## Proteins on Foxl2-bound chromatin in adult mouse ovary: Foxl2 ChIP-SICAP versus no-antibody control

FOXL2 is a forkhead transcription factor made by ovarian granulosa cells. It keeps the adult ovary female by supporting genes such as the aromatase Cyp19a1 and by repressing testis genes such as Sox9 and Dmrt1. Here, formaldehyde-crosslinked chromatin from pooled adult mouse ovaries was immunoprecipitated with an anti-Foxl2 antibody. The DNA ends were then biotinylated and captured on streptavidin, so the proteins recovered are those sitting on the same DNA fragments as Foxl2, and the comparison is with beads carrying no antibody.

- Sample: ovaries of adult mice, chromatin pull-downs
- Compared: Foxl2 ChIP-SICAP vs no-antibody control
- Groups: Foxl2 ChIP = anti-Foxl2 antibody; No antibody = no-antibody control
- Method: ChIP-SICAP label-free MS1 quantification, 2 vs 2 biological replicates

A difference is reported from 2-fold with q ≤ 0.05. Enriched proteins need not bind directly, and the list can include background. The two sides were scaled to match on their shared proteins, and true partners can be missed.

Of 165 proteins compared, 43 were enriched.

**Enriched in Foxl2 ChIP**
- Top2b (DNA topoisomerase 2-beta) [Q64511] [9.3-fold, 2/2 agree]
- Hnrnpm (Heterogeneous nuclear ribonucleoprotein M) [Q9D0E1] [9.3-fold, 2/2 agree]
- Sfpq (Splicing factor, proline- and glutamine-rich) [Q8VIJ6] [7.8-fold, 2/2 agree]

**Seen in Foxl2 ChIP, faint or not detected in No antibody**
- Hnrnpf (Heterogeneous nuclear ribonucleoprotein F) [Q9Z2X1] [2/2 replicates]
- Foxl2 (Forkhead box protein L2) [O88470] [2/2 replicates]
- Numa1 (Nuclear mitotic apparatus protein 1) [E9Q7G0] [2/2 replicates]
- H1-0 (Histone H1.0) [P10922] [2/2 replicates]
- Anp32a (Acidic leucine-rich nuclear phosphoprotein 32 family member A) [O35381] [2/2 replicates]
- Gatad2b (Transcriptional repressor p66-beta) [Q8VHR5] [2/2 replicates]
- Ctbp1 (C-terminal-binding protein 1) [O88712] [2/2 replicates]
- Rad21 (Double-strand-break repair protein rad21 homolog) [Q61550] [2/2 replicates]
- Mta2 (Metastasis-associated protein MTA2) [Q9R190] [2/2 replicates]
- Smarcc2 (SWI/SNF complex subunit SMARCC2) [Q6PDG5] [2/2 replicates]
- Acly (ATP-citrate synthase) [Q91V92] [2/2 replicates]
- Stag2 (Cohesin subunit SA-2) [O35638] [2/2 replicates]
- Wiz (Protein Wiz) [O88286] [2/2 replicates]
- Raly (RNA-binding protein Raly) [Q64012] [2/2 replicates]
- Psip1 (PC4 and SFRS1-interacting protein) [Q99JF8] [2/2 replicates]
- Fubp1 (Far upstream element-binding protein 1) [Q91WJ8] [2/2 replicates]
- Rtcb (RNA-splicing ligase RtcB homolog) [Q99LF4] [2/2 replicates]
- Pbrm1 (Protein polybromo-1) [Q8BSQ9] [2/2 replicates]
- Pspc1 (Paraspeckle component 1) [Q8R326] [2/2 replicates]
- Pfn1 (Profilin-1) [P62962] [2/2 replicates]
- Nr5a2 (Nuclear receptor subfamily 5 group A member 2) [P45448] [2/2 replicates]
- Supt5h (Transcription elongation factor SPT5) [O55201] [2/2 replicates]
- Gata4 (Transcription factor GATA-4) [Q08369] [2/2 replicates]
- Atrx (Transcriptional regulator ATRX) [Q61687] [2/2 replicates]
- Zmym4 (Zinc finger MYM-type protein 4) [A2A791] [2/2 replicates]
- Actl6a (Actin-like protein 6A) [Q9Z2N8] [2/2 replicates]
- Fbl (rRNA 2'-O-methyltransferase fibrillarin) [P35550] [2/2 replicates]
- Cenpv (Centromere protein V) [Q9CXS4] [2/2 replicates]
- Wdr5 (WD repeat-containing protein 5) [P61965] [2/2 replicates]
- Snrnp70 (U1 small nuclear ribonucleoprotein 70 kDa) [Q62376] [2/2 replicates]
- Pogz (Pogo transposable element with ZNF domain) [Q8BZH4] [2/2 replicates]
- Gstm2 (Glutathione S-transferase Mu 2) [P15626] [2/2 replicates]
- Smarca2 (SWI/SNF-related matrix-associated actin-dependent regulator of chromatin subfamily A member 2) [Q6DIC0] [2/2 replicates]
- Ehmt1 (Histone-lysine N-methyltransferase EHMT1) [Q5DW34] [2/2 replicates]
- Hmgb3 (High mobility group protein B3) [O54879] [2/2 replicates]
- Nr2f1 (COUP transcription factor 1) [Q60632] [2/2 replicates]
- Ppib (Peptidyl-prolyl cis-trans isomerase B) [P24369] [2/2 replicates]
- Ar (Androgen receptor) [P19091] [2/2 replicates]
- Prpf19 (Pre-mRNA-processing factor 19) [Q99KP6] [2/2 replicates]
- Ruvbl1 (RuvB-like 1) [P60122] [2/2 replicates]

Foxl2 itself was detected only in the antibody pull-downs, which supports the specificity of the capture. Alongside it are repressive and architectural chromatin factors: the NuRD subunits Mta2 and Gatad2b, the corepressor Ctbp1, Wiz, Atrx, the cohesin subunits Rad21 and Stag2, and the SWI/SNF subunit Smarcc2. These proteins share chromatin regions with Foxl2 in a whole-ovary sample, so they need not bind it directly or come only from granulosa cells.